DSC3 DSC E3 ubiquitin ligase complex subunit 3 in Saccharomyces cerevisiae [Q12015]

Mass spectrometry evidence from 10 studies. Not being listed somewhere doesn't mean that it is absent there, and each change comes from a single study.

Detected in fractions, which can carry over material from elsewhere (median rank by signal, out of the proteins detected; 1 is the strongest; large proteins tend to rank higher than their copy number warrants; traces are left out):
• cultured cells, vacuolar membrane; #700 of 2600 (1 study)
• cultured cells, insoluble fraction; #960 of 3300 (1 study)

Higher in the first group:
• 2 h glycerol at 37°C vs glucose, wild type, in Saccharomyces cerevisiae BY4741 cells: 1.6x (n=4)

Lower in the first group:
• 2 h recovery vs YPE growth, wild type, in Saccharomyces cerevisiae cells: 2x (n=3)
• rrp6 deletion vs wild type, both naive, in Saccharomyces cerevisiae BY4741 rrp6 deletion cells vs Saccharomyces cerevisiae BY4741 wild-type cells: 1.6x (n=4)
• desiccated and rehydrated soluble fraction vs total lysate, in clarified lysate of Saccharomyces cerevisiae BY4742 cells from log-phase culture: 1.8x (n=3)

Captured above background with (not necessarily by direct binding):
• Get3 D57E pull-down vs Get3 D57E F190D I193D (client-binding-deficient) pull-down, in anti-GFP pull-downs of Get3-TEV-GFP from Saccharomyces cerevisiae cells: quantified only in Get3 DE (n=3)
• Hsp78-GFP pull-down vs control pull-down, both in rho0 cells, in anti-GFP pull-downs from Saccharomyces cerevisiae rho0 cells lacking mitochondrial DNA grown in galactose medium: quantified only in rho0 Hsp78-GFP (n=4)
• ALFA-tagged Lcb1 lacking transmembrane helix 1 pull-down vs untagged control pull-down, in anti-ALFA pull-downs from Saccharomyces cerevisiae cells: 3.3x (n=3)

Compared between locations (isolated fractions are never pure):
• Elo3-isolated ER membranes vs whole cell lysate, in Saccharomyces cerevisiae cells expressing Elo3 bait grown in SCD complete medium: 14x higher (n=3)
• Rtn1-isolated ER membranes vs whole cell lysate, in Saccharomyces cerevisiae cells expressing Rtn1 bait grown in SCD complete medium: 14x higher (n=3)